# Mesocricetus auratus Trifunctional purine biosynthetic protein adenosine-3 (Gart)

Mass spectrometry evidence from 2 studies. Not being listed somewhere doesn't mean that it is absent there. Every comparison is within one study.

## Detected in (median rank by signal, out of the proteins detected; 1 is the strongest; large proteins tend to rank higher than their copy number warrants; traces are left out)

• BHK-21 cells; no. 440 of 7000 (1 study)
• inferior colliculus; no. 1200 of 5000 (1 study)

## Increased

• 4 °C cold exposure vs 37 °C [hamster BHK-21 fibroblast cells]: 1.4× (n=4)